**Caenorhabditis elegans inx-15 Innexin**

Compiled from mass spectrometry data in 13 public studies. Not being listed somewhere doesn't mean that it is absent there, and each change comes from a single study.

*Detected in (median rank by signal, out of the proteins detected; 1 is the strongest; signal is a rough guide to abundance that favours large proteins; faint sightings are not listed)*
• intestine [no. 840 of 2100 (1 study)]
• whole animal [no. 2000 of 5500 (2 studies)]
• L4 larva [no. 1200 of 1700 (1 study)]
• whole organism [no. 2200 of 4900 (2 studies, 1600 to 2700)]
• whole body [no. 2500 of 5100 (4 studies, 2300 to 2600)]
• larva [no. 2300 of 3300 (1 study)]
• young adult [no. 2900 of 4900 (1 study)]

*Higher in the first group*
• adult day 12 vs adult day 2, both control RNAi — whole adult Caenorhabditis elegans worms fed E. coli HT115 — 2-fold (n=5)

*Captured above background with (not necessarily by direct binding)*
• SUTU-7::TurboID pull-down vs rab-3 promoter TurboID control pull-down — streptavidin pull-downs from whole-worm lysates of Caenorhabditis elegans — 13-fold (n=3)

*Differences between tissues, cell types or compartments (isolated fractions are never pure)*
• gonad vs intestine, single-worm tissue — Caenorhabditis elegans — quantified only in intestine, 1 worm (n=6)
• gonad vs intestine, tissue pooled from five worms — Caenorhabditis elegans — quantified only in intestine, 5 worms (n=4)
• gonad vs intestine — Caenorhabditis elegans — quantified only in intestine (n=3)